Oryza sativa Os02g0188000 (Glycosyltransferase) [Q6ZHS1]

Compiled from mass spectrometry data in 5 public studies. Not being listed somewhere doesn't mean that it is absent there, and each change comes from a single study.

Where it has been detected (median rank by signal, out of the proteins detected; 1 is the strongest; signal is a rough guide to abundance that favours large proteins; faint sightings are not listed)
seedling | #2700 of 4200 (1 study)
shoot (Oryza sativa with Rhizoctonia solani) | #2800 of 4300 (1 study)
shoot | #2900 of 4300 (1 study)
leaf | #4900 of 7500 (3 studies, 3400 to 5200)